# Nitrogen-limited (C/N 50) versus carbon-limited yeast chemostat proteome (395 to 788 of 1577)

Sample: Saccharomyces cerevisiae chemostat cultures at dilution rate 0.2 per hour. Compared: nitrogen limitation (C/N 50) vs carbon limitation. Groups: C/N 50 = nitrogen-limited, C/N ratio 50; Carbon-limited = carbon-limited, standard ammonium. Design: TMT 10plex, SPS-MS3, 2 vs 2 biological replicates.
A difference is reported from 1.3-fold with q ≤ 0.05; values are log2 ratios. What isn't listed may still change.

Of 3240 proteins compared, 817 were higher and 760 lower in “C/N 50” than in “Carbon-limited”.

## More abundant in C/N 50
symbol	protein name	log2 ratio	consistent replicates	q
RPL43B	Large ribosomal subunit protein eL43B	+1.3	2/2	0.006
SRP102	Signal recognition particle receptor subunit beta	+1.3	2/2	0.0009
ELF1	Transcription elongation factor 1	+1.3	2/2	0.001
PBP2	PAB1-binding protein 2	+1.3	2/2	0.0005
VMA2	V-type proton ATPase subunit B	+1.3	2/2	0.0006
HAM1	Inosine triphosphate pyrophosphatase	+1.3	2/2	0.004
FBA1	Fructose-bisphosphate aldolase	+1.3	2/2	0.02
TWF1	Twinfilin-1	+1.3	2/2	0.004
SPT23	Protein SPT23	+1.3	2/2	0.002
ATG32	Autophagy-related protein 32	+1.3	2/2	0.0006
CCS1	Superoxide dismutase 1 copper chaperone	+1.3	2/2	0.001
PBP1	PAB1-binding protein 1	+1.3	2/2	0.005
PGC1	Phosphatidylglycerol phospholipase C	+1.3	2/2	0.0005
TAF10	SAGA complex/transcription factor TFIID complex subunit TAF10	+1.3	2/2	0.002
SOL3	6-phosphogluconolactonase 3	+1.3	2/2	0.01
YHR127W	Uncharacterized protein YHR127W	+1.3	2/2	0.002
RPN10	26S proteasome regulatory subunit RPN10	+1.3	2/2	0.0008
SOD2	Superoxide dismutase [Mn], mitochondrial	+1.3	2/2	0.007
SFT1	Protein transport protein SFT1	+1.3	2/2	0.004
ATG7	Ubiquitin-like modifier-activating enzyme ATG7	+1.3	2/2	0.003
PNP1	Purine nucleoside phosphorylase	+1.2	2/2	0.0003
WHI2	Growth regulation protein	+1.2	2/2	0.005
YPT7	Ypt/Rab-type GTPase YPT7	+1.2	2/2	0.0006
TSA1	Peroxiredoxin TSA1	+1.2	2/2	0.02
SSH4	Protein SSH4	+1.2	2/2	0.0005
RPL24B	Large ribosomal subunit protein eL24B	+1.2	2/2	0.008
ADE16	Bifunctional purine biosynthesis protein ADE16	+1.2	2/2	0.03
ARE2	Sterol O-acyltransferase 2	+1.2	2/2	0.0004
HHO1	Histone H1	+1.2	2/2	0.0009
ATP3	ATP synthase subunit gamma, mitochondrial	+1.2	2/2	0.0008
RIM1	Single-stranded DNA-binding protein RIM1, mitochondrial	+1.2	2/2	0.0009
ARO7	Chorismate mutase	+1.2	2/2	0.0007
VHR1	Transcription factor VHR1	+1.2	2/2	0.001
SNF7	Vacuolar-sorting protein SNF7	+1.2	2/2	0.002
KES1	Oxysterol-binding protein homolog 4	+1.2	2/2	0.001
QCR8	Cytochrome b-c1 complex subunit 8, mitochondrial	+1.2	2/2	0.007
VPS51	Vacuolar protein sorting-associated protein 51	+1.2	2/2	0.004
EHT1	Medium-chain fatty acid ethyl ester synthase/esterase 2	+1.2	2/2	0.0009
GLC3	1,4-alpha-glucan-branching enzyme	+1.2	2/2	0.0003
RPL38	Large ribosomal subunit protein eL38	+1.2	2/2	0.008
CDC11	Cell division control protein 11	+1.2	2/2	0.003
ELP4	Elongator complex protein 4	+1.2	2/2	0.002
SEH1	Nucleoporin SEH1	+1.2	2/2	0.003
SYG1	Protein SYG1	+1.2	2/2	0.0006
RPS12	Small ribosomal subunit protein eS12	+1.2	2/2	0.01
BNA3	Probable kynurenine--oxoglutarate transaminase BNA3	+1.2	2/2	0.0002
ALO1	D-arabinono-1,4-lactone oxidase	+1.2	2/2	0.002
PPN1	Endopolyphosphatase	+1.2	2/2	0.003
COQ6	Ubiquinone biosynthesis monooxygenase COQ6, mitochondrial	+1.2	2/2	0.0003
SHR3	Secretory component protein SHR3	+1.2	2/2	0.002
HIF1	HAT1-interacting factor 1	+1.2	2/2	0.007
MHF2	Inner kinetochore subunit MHF2	+1.2	2/2	0.05
RHO1	GTP-binding protein RHO1	+1.2	2/2	0.001
YNL040W	Putative alanyl-tRNA editing protein alaX	+1.2	2/2	0.0006
HSV2	SVP1-like protein 2	+1.2	2/2	0.002
PBI2	Protease B inhibitor 2	+1.2	2/2	0.009
EDC3	Enhancer of mRNA-decapping protein 3	+1.2	2/2	0.004
HCS1	DNA polymerase alpha-associated DNA helicase A	+1.2	2/2	0.005
SSS1	Protein transport protein SSS1	+1.2	2/2	0.003
URA4	Dihydroorotase	+1.2	2/2	0.002
ZRC1	Vacuolar zinc transporter ZRC1	+1.2	2/2	0.005
NIT3	Omega-amidase NIT3	+1.2	2/2	0.003
RIP1	Cytochrome b-c1 complex subunit Rieske, mitochondrial	+1.2	2/2	0.003
RHO3	GTP-binding protein RHO3	+1.2	2/2	0.006
ENV7	Serine/threonine-protein kinase ENV7	+1.2	2/2	0.0007
RIM15	Serine/threonine-protein kinase RIM15	+1.1	2/2	0.0003
FPR1	FK506-binding protein 1	+1.1	2/2	0.008
GTS1	Protein GTS1	+1.1	2/2	0.002
YGL159W	Uncharacterized protein YGL159W	+1.1	2/2	0.0007
HEK2	Heterogeneous nuclear rnp K-like protein 2	+1.1	2/2	0.004
BER1	SRR1-like protein BER1	+1.1	2/2	0.003
MCM5	Minichromosome maintenance protein 5	+1.1	2/2	0.001
YPT31	GTP-binding protein YPT31/YPT8	+1.1	2/2	0.007
LRS4	Monopolin complex subunit LRS4	+1.1	2/2	0.0006
ERP1	Protein ERP1	+1.1	2/2	0.005
VPS64	Vacuolar protein sorting-associated protein 64	+1.1	2/2	0.0007
PMT2	Dolichyl-phosphate-mannose--protein mannosyltransferase 2	+1.1	2/2	0.004
QNS1	Glutamine-dependent NAD(+) synthetase	+1.1	2/2	0.002
ECM38	Glutathione hydrolase proenzyme	+1.1	2/2	0.002
EGD1	Nascent polypeptide-associated complex subunit beta-1	+1.1	2/2	0.02
YBR053C	Uncharacterized protein YBR053C	+1.1	2/2	0.005
PHM7	Phosphate metabolism protein 7	+1.1	2/2	0.005
ARO80	Transcriptional activator ARO80	+1.1	2/2	0.0009
HEL2	E3 ubiquitin-protein ligase HEL2	+1.1	2/2	0.01
LSB5	LAS seventeen-binding protein 5	+1.1	2/2	0.0005
PHO85	Cyclin-dependent protein kinase PHO85	+1.1	2/2	0.0003
ADH1	Alcohol dehydrogenase 1	+1.1	2/2	0.003
APE1	Vacuolar aminopeptidase 1	+1.1	2/2	0.001
VMA16	V-type proton ATPase subunit c''	+1.1	2/2	0.0008
HIS7	Imidazole glycerol phosphate synthase hisHF	+1.1	2/2	0.006
TEA1	TY1 enhancer activator	+1.1	2/2	0.003
VHC1	Vacuolar cation-chloride cotransporter 1	+1.1	2/2	0.0004
SOD1	Superoxide dismutase [Cu-Zn]	+1.1	2/2	0.02
FAA1	Long-chain-fatty-acid--CoA ligase 1	+1.1	2/2	0.001
RPC34	DNA-directed RNA polymerase III subunit RPC6	+1.1	2/2	0.004
UBP14	Ubiquitin carboxyl-terminal hydrolase 14	+1.1	2/2	0.004
COQ5	2-methoxy-6-polyprenyl-1,4-benzoquinol methylase, mitochondrial	+1.1	2/2	0.0008
RVB1	RuvB-like protein 1	+1.1	2/2	0.01
CDC73	Cell division control protein 73	+1.1	2/2	0.002
BUD32	EKC/KEOPS complex subunit BUD32	+1.1	2/2	0.007
ARG4	Argininosuccinate lyase	+1.1	2/2	0.002
CPR3	Peptidyl-prolyl cis-trans isomerase C, mitochondrial	+1.1	2/2	0.002
TRM112	Multifunctional methyltransferase subunit TRM112	+1.1	2/2	0.002
ACS2	Acetyl-coenzyme A synthetase 2	+1.1	2/2	0.004
GAS3	Probable 1,3-beta-glucanosyltransferase GAS3	+1.1	2/2	0.0005
ARP3	Actin-related protein 3	+1.1	2/2	0.001
VTC2	Vacuolar transporter chaperone complex subunit 2	+1.1	2/2	0.0004
WBP1	Dolichyl-diphosphooligosaccharide--protein glycosyltransferase subunit WBP1	+1.1	2/2	0.003
YPR1	Aldehyde reductase YPR1	+1.1	2/2	0.003
GRX5	Monothiol glutaredoxin-5, mitochondrial	+1.1	2/2	0.04
POC4	Proteasome chaperone 4	+1.1	2/2	0.008
PET191	Mitochondrial protein PET191	+1.1	2/2	0.005
KTI12	Protein KTI12	+1.1	2/2	0.0008
GVP36	Protein GVP36	+1.1	2/2	0.002
INO2	Protein INO2	+1.1	2/2	0.004
COQ11	MIOREX complex component 2	+1.0	2/2	0.001
TOH1	Probable circularly permuted 1,3-beta-glucanase YJL171C	+1.0	2/2	0.001
YNL115C	Uncharacterized vacuolar membrane protein YNL115C	+1.0	2/2	0.001
TOA2	Transcription initiation factor IIA subunit 2	+1.0	2/2	0.04
FRA1	Putative Xaa-Pro aminopeptidase FRA1	+1.0	2/2	0.0007
CPR7	Peptidyl-prolyl cis-trans isomerase CYP7	+1.0	2/2	0.002
GCV1	Aminomethyltransferase, mitochondrial	+1.0	2/2	0.002
ISC1	Inositol phosphosphingolipids phospholipase C	+1.0	2/2	0.0006
YBR287W	Uncharacterized transporter YBR287W	+1.0	2/2	0.0005
VTC3	Vacuolar transporter chaperone 3 complex subunit 3	+1.0	2/2	0.004
LSM1	LSM1-LSM7 complex subunit LSM1	+1.0	2/2	0.006
PCL7	PHO85 cyclin-7	+1.0	2/2	0.0004
YDL057W	Putative uncharacterized protein YDL057W	+1.0	2/2	0.001
YAK1	Dual specificity protein kinase YAK1	+1.0	2/2	0.0005
MLH1	DNA mismatch repair protein MLH1	+1.0	2/2	0.001
TFB6	General transcription and DNA repair factor IIH subunit TFB6	+1.0	2/2	0.006
SPC19	DASH complex subunit SPC19	+1.0	2/2	0.0005
SOL4	6-phosphogluconolactonase 4	+1.0	2/2	0.002
WHI3	Protein WHI3	+1.0	2/2	0.008
LEA1	U2 small nuclear ribonucleoprotein A'	+1.0	2/2	0.005
YMR102C	WD repeat-containing protein YMR102C	+1.0	2/2	0.005
UNG1	Uracil-DNA glycosylase	+1.0	2/2	0.01
MNN4	Mannosyltransferase regulator 4	+1.0	2/2	0.002
MSH3	DNA mismatch repair protein MSH3	+1.0	2/2	0.002
POM152	Nucleoporin POM152	+1.0	2/2	0.004
EMA19	Efficient mitochondria targeting-associated protein 19	+1.0	2/2	0.002
ADE4	Amidophosphoribosyltransferase	+1.0	2/2	0.006
CDC123	Translation initiation factor eIF2 assembly protein	+1.0	2/2	0.003
THO1	Protein THO1	+1.0	2/2	0.008
ESF1	Pre-rRNA-processing protein ESF1	+1.0	2/2	0.02
ALG12	Dol-P-Man:Man(7)GlcNAc(2)-PP-Dol alpha-1,6-mannosyltransferase	+1.0	2/2	0.002
YKR018C	IML2-like protein YKR018C	+1.0	2/2	0.0007
TPT1	tRNA 2'-phosphotransferase	+1.0	2/2	0.002
GCV3	Glycine cleavage system H protein, mitochondrial	+1.0	2/2	0.003
YOS9	Protein OS-9 homolog	+1.0	2/2	0.0009
HIS4	Histidine biosynthesis trifunctional protein	+1.0	2/2	0.005
THI80	Thiamine pyrophosphokinase	+1.0	2/2	0.0006
GPM1	Phosphoglycerate mutase 1	+1.0	2/2	0.009
GUA1	GMP synthase [glutamine-hydrolyzing]	+1.0	2/2	0.007
GTO1	Glutathione S-transferase omega-like 1	+1.0	2/2	0.003
CHZ1	Histone H2A.Z-specific chaperone CHZ1	+1.0	2/2	0.001
SDS22	Protein phosphatase 1 regulatory subunit SDS22	+1.0	2/2	0.002
CHO1	CDP-diacylglycerol--serine O-phosphatidyltransferase	+1.0	2/2	0.002
MCY1	Putative mitochondrial cysteine synthase	+1.0	2/2	0.002
PIL1	Sphingolipid long chain base-responsive protein PIL1	+1.0	2/2	0.003
NMA111	Pro-apoptotic serine protease NMA111	+1.0	2/2	0.004
COQ4	Ubiquinone biosynthesis protein COQ4, mitochondrial	+1.0	2/2	0.0008
HTZ1	Histone H2A.Z	+1.0	2/2	0.001
TOM40	Mitochondrial import receptor subunit TOM40	+1.0	2/2	0.009
GPH1	Glycogen phosphorylase	+0.9	2/2	0.004
RDL1	Thiosulfate:glutathione sulfurtransferase	+0.9	2/2	0.003
TUP1	General transcriptional corepressor TUP1	+0.9	2/2	0.002
ERG27	3-keto-steroid reductase ERG27	+0.9	2/2	0.002
RAS2	Ras-like protein 2	+0.9	2/2	0.004
PAB1	Polyadenylate-binding protein, cytoplasmic and nuclear	+0.9	2/2	0.009
RPL20A	Large ribosomal subunit protein eL20A	+0.9	2/2	0.01
CYS3	Cystathionine gamma-lyase	+0.9	2/2	0.009
APA1	Protein APA1	+0.9	2/2	0.006
SUP45	Eukaryotic peptide chain release factor subunit 1	+0.9	2/2	0.007
HHT1	Histone H3	+0.9	2/2	0.0007
SCH9	Serine/threonine-protein kinase SCH9	+0.9	2/2	0.0008
FAR1	Cyclin-dependent kinase inhibitor FAR1	+0.9	2/2	0.0007
ADE17	Bifunctional purine biosynthesis protein ADE17	+0.9	2/2	0.007
YSC84	Protein YSC84	+0.9	2/2	0.0006
BAR1	Barrierpepsin	+0.9	2/2	0.0007
PRX1	Peroxiredoxin PRX1, mitochondrial	+0.9	2/2	0.001
GLT1	Glutamate synthase [NADH]	+0.9	2/2	0.0008
ABP1	Actin-binding protein	+0.9	2/2	0.01
NBP1	NAP1-binding protein	+0.9	2/2	0.003
ALG6	Dolichyl pyrophosphate Man9GlcNAc2 alpha-1,3-glucosyltransferase	+0.9	2/2	0.002
MVD1	Diphosphomevalonate decarboxylase	+0.9	2/2	0.009
GCV2	Glycine dehydrogenase (decarboxylating), mitochondrial	+0.9	2/2	0.002
PNC1	Nicotinamidase	+0.9	2/2	0.003
CDC48	Cell division control protein 48	+0.9	2/2	0.004
SRB2	Mediator of RNA polymerase II transcription subunit 20	+0.9	2/2	0.002
HOG1	Mitogen-activated protein kinase HOG1	+0.9	2/2	0.01
VTC4	Vacuolar transporter chaperone complex subunit 4	+0.9	2/2	0.0007
GRE2	NADPH-dependent methylglyoxal reductase GRE2	+0.9	2/2	0.01
GEP7	Genetic interactor of prohibitin 7, mitochondrial	+0.9	2/2	0.003
IDP1	Isocitrate dehydrogenase [NADP], mitochondrial	+0.9	2/2	0.001
RPN13	26S proteasome regulatory subunit RPN13	+0.9	2/2	0.004
YDR248C	Probable gluconokinase	+0.9	2/2	0.002

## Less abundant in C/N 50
gene name	description	log2 ratio	consistent replicates	q
PWP1	Periodic tryptophan protein 1	-1.0	2/2	0.002
GNP1	High-affinity glutamine permease	-1.0	2/2	0.007
RPL2A	Large ribosomal subunit protein uL2A	-1.0	2/2	0.004
PSY4	Serine/threonine-protein phosphatase 4 regulatory subunit 2	-1.0	2/2	0.002
LYS20	Homocitrate synthase, cytosolic isozyme	-1.0	2/2	0.003
FMP30	N-acyl-phosphatidylethanolamine-hydrolyzing phospholipase D, mitochondrial	-1.0	2/2	0.0005
RPA135	DNA-directed RNA polymerase I subunit RPA135	-1.0	2/2	0.0006
DNF2	Phospholipid-transporting ATPase DNF2	-1.0	2/2	0.0004
PUF6	Pumilio homology domain family member 6	-1.0	2/2	0.001
URB2	Nucleolar pre-ribosomal-associated protein 2	-1.0	2/2	0.0005
HOF1	Cytokinesis protein 2	-1.0	2/2	0.02
TRM13	tRNA:m(4)X modification enzyme TRM13	-1.0	2/2	0.0005
PAN6	Pantoate--beta-alanine ligase	-1.0	2/2	0.0006
RPS27A	Small ribosomal subunit protein eS27A	-1.0	2/2	0.01
FYV4	Small ribosomal subunit protein mS41	-1.0	2/2	0.003
POM33	Pore membrane protein of 33 kDa	-1.0	2/2	0.002
MRPL32	Large ribosomal subunit protein bL32m	-1.0	2/2	0.004
SRP72	Signal recognition particle subunit SRP72	-0.9	2/2	0.003
RPS17A	Small ribosomal subunit protein eS17A	-0.9	2/2	0.01
PNT1	Pentamidine resistance factor, mitochondrial	-0.9	2/2	0.0006
ARG3	Ornithine carbamoyltransferase	-0.9	2/2	0.002
FLC1	Flavin carrier protein 1	-0.9	2/2	0.002
AI1	Putative COX1/OXI3 intron 1 protein	-0.9	2/2	0.002
MAK16	Protein MAK16	-0.9	2/2	0.001
EGD2	Nascent polypeptide-associated complex subunit alpha	-0.9	2/2	0.004
MRPL33	Large ribosomal subunit protein uL30m	-0.9	2/2	0.003
RRP8	25S rRNA (adenine(645)-N(1))-methyltransferase	-0.9	2/2	0.001
ERG6	Sterol 24-C-methyltransferase ERG6	-0.9	2/2	0.002
HAS1	ATP-dependent RNA helicase HAS1	-0.9	2/2	0.002
TKL1	Transketolase 1	-0.9	2/2	0.0007
ARG2	Amino-acid acetyltransferase, mitochondrial	-0.9	2/2	0.0008
PSF2	DNA replication complex GINS protein PSF2	-0.9	2/2	0.0009
PEX10	Peroxisome biogenesis factor 10	-0.9	2/2	0.0009
SPB1	27S pre-rRNA (guanosine(2922)-2'-O)-methyltransferase	-0.9	2/2	0.002
RPP0	Large ribosomal subunit protein uL10	-0.9	2/2	0.001
VPH2	Vacuolar ATPase assembly integral membrane protein VPH2	-0.9	2/2	0.0009
ENP2	Ribosome biogenesis protein ENP2	-0.9	2/2	0.001
MRPL17	Large ribosomal subunit protein mL46	-0.9	2/2	0.0006
MRP35	Large ribosomal subunit protein bL35m	-0.9	2/2	0.002
PMU1	Probable phosphoglycerate mutase PMU1	-0.9	2/2	0.001
CPR6	Peptidyl-prolyl cis-trans isomerase CPR6	-0.9	2/2	0.0009
RMT2	Protein arginine N-methyltransferase 2	-0.9	2/2	0.003
MRP1	Small ribosomal subunit protein mS43	-0.9	2/2	0.001
MRPL40	Large ribosomal subunit protein uL24m	-0.9	2/2	0.003
PHO87	Inorganic phosphate transporter PHO87	-0.9	2/2	0.002
TVP15	Golgi apparatus membrane protein TVP15	-0.9	2/2	0.002
GPT2	Glycerol-3-phosphate O-acyltransferase 2	-0.9	2/2	0.002
ODC1	Mitochondrial 2-oxodicarboxylate carrier 1	-0.9	2/2	0.0007
RPL28	Large ribosomal subunit protein uL15	-0.9	2/2	0.007
URE2	Transcriptional regulator URE2	-0.9	2/2	0.001
RPL17A	Large ribosomal subunit protein uL22A	-0.9	2/2	0.02
ISM1	Isoleucine--tRNA ligase, mitochondrial	-0.9	2/2	0.0009
RPL4A	Large ribosomal subunit protein uL4A	-0.9	2/2	0.004
SAM1	S-adenosylmethionine synthase 1	-0.9	2/2	0.04
MRPL25	Large ribosomal subunit protein mL59	-0.9	2/2	0.002
ERG3	Delta(7)-sterol 5(6)-desaturase ERG3	-0.9	2/2	0.004
YAH1	Adrenodoxin homolog, mitochondrial	-0.9	2/2	0.004
SRM1	Guanine nucleotide exchange factor SRM1	-0.9	2/2	0.005
DLD1	D-lactate dehydrogenase [cytochrome] 1, mitochondrial	-0.9	2/2	0.002
MRP51	Small ribosomal subunit protein bS1m	-0.9	2/2	0.0009
RFX1	RFX-like DNA-binding protein RFX1	-0.9	2/2	0.01
BNI1	Protein BNI1	-0.9	2/2	0.003
RPS2	Small ribosomal subunit protein uS5	-0.9	2/2	0.004
DPH5	Diphthine methyl ester synthase	-0.9	2/2	0.007
SUL1	Sulfate permease 1	-0.9	2/2	0.01
ADO1	Adenosine kinase	-0.9	2/2	0.003
MSE1	Glutamate--tRNA ligase, mitochondrial	-0.9	2/2	0.0007
RPC82	DNA-directed RNA polymerase III subunit RPC3	-0.9	2/2	0.0009
RPL42B	Large ribosomal subunit protein eL42B	-0.9	2/2	0.006
QCR10	Cytochrome b-c1 complex subunit 10, mitochondrial	-0.9	2/2	0.001
DRS1	ATP-dependent RNA helicase DRS1	-0.9	2/2	0.002
ERP6	Protein ERP6	-0.8	2/2	0.0008
VPS9	Vacuolar protein sorting-associated protein 9	-0.8	2/2	0.0007
LEU2	3-isopropylmalate dehydrogenase	-0.8	2/2	0.004
IMD2	Inosine-5'-monophosphate dehydrogenase 2	-0.8	2/2	0.009
CLU1	Clustered mitochondria protein 1	-0.8	2/2	0.0008
MMT1	Mitochondrial metal transporter 1	-0.8	2/2	0.004
HGH1	Protein HGH1	-0.8	2/2	0.0009
TIM54	Mitochondrial import inner membrane translocase subunit TIM54	-0.8	2/2	0.001
TIM21	Mitochondrial import inner membrane translocase subunit TIM21	-0.8	2/2	0.002
RPL26B	Large ribosomal subunit protein uL24B	-0.8	2/2	0.009
ERV25	Endoplasmic reticulum vesicle protein 25	-0.8	2/2	0.001
KRR1	KRR1 small subunit processome component	-0.8	2/2	0.002
MSS2	Protein MSS2, mitochondrial	-0.8	2/2	0.001
LIP5	Lipoyl synthase, mitochondrial	-0.8	2/2	0.02
OCA6	Putative tyrosine-protein phosphatase OCA6	-0.8	2/2	0.002
APN1	Apurinic-apyrimidinic endonuclease 1	-0.8	2/2	0.002
CMC2	COX assembly mitochondrial protein 2	-0.8	2/2	0.004
DPH2	2-(3-amino-3-carboxypropyl)histidine synthase subunit 2	-0.8	2/2	0.0007
RCL1	rRNA processing protein RCL1	-0.8	2/2	0.002
CBP3	Protein CBP3, mitochondrial	-0.8	2/2	0.002
RRF1	Ribosome-recycling factor, mitochondrial	-0.8	2/2	0.001
PHO86	Inorganic phosphate transporter PHO86	-0.8	2/2	0.002
MSS116	ATP-dependent RNA helicase MSS116, mitochondrial	-0.8	2/2	0.001
RSM27	Small ribosomal subunit protein mS33	-0.8	2/2	0.001
RPL15B	Large ribosomal subunit protein eL15B	-0.8	2/2	0.03
RRP1	Ribosomal RNA-processing protein 1	-0.8	2/2	0.001
ABD1	mRNA cap guanine-N(7) methyltransferase	-0.8	2/2	0.002
NOC4	Nucleolar complex protein 4	-0.8	2/2	0.002
CTM1	Cytochrome c lysine N-methyltransferase 1	-0.8	2/2	0.002
CLF1	Pre-mRNA-splicing factor CLF1	-0.8	2/2	0.002
MRP13	Small ribosomal subunit protein mS27	-0.8	2/2	0.03
EAP1	Protein EAP1	-0.8	2/2	0.01
APS2	AP-2 complex subunit sigma	-0.8	2/2	0.0009
HOM3	Aspartokinase	-0.8	2/2	0.003
PTC4	Protein phosphatase 2C homolog 4	-0.8	2/2	0.007
PAP1	Poly(A) polymerase	-0.8	2/2	0.001
LAG2	Cullin-associated NEDD8-dissociated protein 1 homolog	-0.8	2/2	0.002
UBP12	Ubiquitin carboxyl-terminal hydrolase 12	-0.8	2/2	0.002
SLF1	Protein SLF1	-0.8	2/2	0.004
SWR1	Helicase SWR1	-0.8	2/2	0.001
LYS14	Lysine biosynthesis regulatory protein LYS14	-0.8	2/2	0.002
SSE2	Heat shock protein homolog SSE2	-0.8	2/2	0.006
DUS1	tRNA-dihydrouridine(16/17) synthase [NAD(P)(+)]	-0.8	2/2	0.001
ILV5	Ketol-acid reductoisomerase, mitochondrial	-0.8	2/2	0.002
RKR1	E3 ubiquitin-protein ligase listerin	-0.8	2/2	0.0009
CPT1	Cholinephosphotransferase 1	-0.8	2/2	0.0009
STM1	Suppressor protein STM1	-0.8	2/2	0.03
MAK5	ATP-dependent RNA helicase MAK5	-0.8	2/2	0.002
PPZ1	Serine/threonine-protein phosphatase PP-Z1	-0.8	2/2	0.001
DIP2	U3 small nucleolar RNA-associated protein 12	-0.8	2/2	0.004
MRPS17	Small ribosomal subunit protein uS17m	-0.8	2/2	0.002
MUB1	MYND-type zinc finger protein MUB1	-0.8	2/2	0.002
TRP1	N-(5'-phosphoribosyl)anthranilate isomerase	-0.8	2/2	0.004
YDL183C	Uncharacterized protein YDL183C	-0.8	2/2	0.0009
TMT1	Trans-aconitate 3-methyltransferase	-0.8	2/2	0.004
TBS1	Uncharacterized transcriptional regulatory protein TBS1	-0.8	2/2	0.002
EMC10	Endoplasmic reticulum membrane protein complex subunit 10	-0.8	2/2	0.004
PDX1	Pyruvate dehydrogenase complex protein X component, mitochondrial	-0.8	2/2	0.003
BNA6	Nicotinate-nucleotide pyrophosphorylase [carboxylating]	-0.8	2/2	0.004
TRP3	Multifunctional tryptophan biosynthesis protein	-0.8	2/2	0.001
TRZ1	Ribonuclease Z	-0.8	2/2	0.002
TAH18	NADPH-dependent diflavin oxidoreductase 1	-0.8	2/2	0.002
ATP12	Protein ATP12, mitochondrial	-0.7	2/2	0.002
HMG1	3-hydroxy-3-methylglutaryl-coenzyme A reductase 1	-0.7	2/2	0.002
GSY1	Glycogen [starch] synthase isoform 1	-0.7	2/2	0.005
CHK1	Serine/threonine-protein kinase CHK1	-0.7	2/2	0.005
VPS30	Vacuolar protein sorting-associated protein 30	-0.7	2/2	0.003
RPL14B	Large ribosomal subunit protein eL14B	-0.7	2/2	0.006
RPL13B	Large ribosomal subunit protein eL13B	-0.7	2/2	0.01
ASN2	Asparagine synthetase [glutamine-hydrolyzing] 2	-0.7	2/2	0.01
RPL31A	Large ribosomal subunit protein eL31A	-0.7	2/2	0.01
YCH1	CDC25-like phosphatase YCH1	-0.7	2/2	0.006
CIT2	Citrate synthase, peroxisomal	-0.7	2/2	0.03
CIT1	Citrate synthase, mitochondrial	-0.7	2/2	0.002
YMR315W	Uncharacterized protein YMR315W	-0.7	2/2	0.005
GLE1	mRNA export factor GLE1	-0.7	2/2	0.002
ECM1	Shuttling pre-60S factor ECM1	-0.7	2/2	0.003
CIN8	Kinesin-like protein CIN8	-0.7	2/2	0.007
EMW1	Essential for maintenance of the cell wall protein 1	-0.7	2/2	0.002
KRE29	DNA repair protein KRE29	-0.7	2/2	0.01
RTT103	Regulator of Ty1 transposition protein 103	-0.7	2/2	0.002
ARO3	Phospho-2-dehydro-3-deoxyheptonate aldolase, phenylalanine-inhibited	-0.7	2/2	0.002
JEM1	DnaJ-like chaperone JEM1	-0.7	2/2	0.001
TDA3	Putative oxidoreductase TDA3	-0.7	2/2	0.001
DSS1	Exoribonuclease II, mitochondrial	-0.7	2/2	0.002
HEM1	5-aminolevulinate synthase, mitochondrial	-0.7	2/2	0.005
YPK2	Serine/threonine-protein kinase YPK2/YKR2	-0.7	2/2	0.006
LYS4	Homoaconitase, mitochondrial	-0.7	2/2	0.005
NOP4	Nucleolar protein 4	-0.7	2/2	0.01
YDR109C	D-ribulokinase YDR109C	-0.7	2/2	0.01
ICE2	Protein ICE2	-0.7	2/2	0.003
GLK1	Glucokinase-1	-0.7	2/2	0.02
YKL091C	CRAL-TRIO domain-containing protein YKL091C	-0.7	2/2	0.004
RTK1	Probable serine/threonine-protein kinase RTK1	-0.7	2/2	0.002
LST4	Protein LST4	-0.7	2/2	0.004
RIT1	tRNA A64-2'-O-ribosylphosphate transferase	-0.7	2/2	0.003
FSF1	Sideroflexin FSF1	-0.7	2/2	0.004
SGT2	Small glutamine-rich tetratricopeptide repeat-containing protein 2	-0.7	2/2	0.01
DST1	Transcription elongation factor S-II	-0.7	2/2	0.002
ERG7	Lanosterol synthase ERG7	-0.7	2/2	0.004
MME1	Mitochondrial magnesium exporter 1	-0.7	2/2	0.004
SKP1	Suppressor of kinetochore protein 1	-0.7	2/2	0.002
CYM1	Presequence protease, mitochondrial	-0.7	2/2	0.001
POL3	DNA polymerase delta catalytic subunit	-0.7	2/2	0.004
SUI3	Eukaryotic translation initiation factor 2 subunit beta	-0.7	2/2	0.003
PPT1	Serine/threonine-protein phosphatase T	-0.7	2/2	0.005
LSG1	Large subunit GTPase 1	-0.7	2/2	0.006
FAA4	Long-chain-fatty-acid--CoA ligase 4	-0.7	2/2	0.01
UTP8	U3 small nucleolar RNA-associated protein 8	-0.7	2/2	0.002
MRPL10	Large ribosomal subunit protein uL15m	-0.7	2/2	0.006
MRPS28	Small ribosomal subunit protein uS15m	-0.7	2/2	0.007
ANT1	Peroxisomal adenine nucleotide transporter 1	-0.7	2/2	0.003
AI2	Putative COX1/OXI3 intron 2 protein	-0.7	2/2	0.003
MSK1	Lysine--tRNA ligase, mitochondrial	-0.7	2/2	0.02
ATS1	Protein KTI13	-0.7	2/2	0.02
YDL157C	Uncharacterized protein YDL157C, mitochondrial	-0.7	2/2	0.007
SLC1	1-acyl-sn-glycerol-3-phosphate acyltransferase	-0.7	2/2	0.003
MDN1	Midasin	-0.7	2/2	0.002
LYS1	Saccharopine dehydrogenase [NAD(+), L-lysine-forming]	-0.7	2/2	0.01
AEP1	ATPase expression protein 1, mitochondrial	-0.7	2/2	0.002
LAM5	Membrane-anchored lipid-binding protein LAM5	-0.7	2/2	0.003
QCR9	Cytochrome b-c1 complex subunit 9, mitochondrial	-0.7	2/2	0.002
MRPL1	Large ribosomal subunit protein uL1m	-0.7	2/2	0.004
YGR250C	Uncharacterized RNA-binding protein YGR250C	-0.7	2/2	0.003
MRPL38	Large ribosomal subunit protein uL14m	-0.7	2/2	0.003
MRPL51	Large ribosomal subunit protein mL43	-0.7	2/2	0.002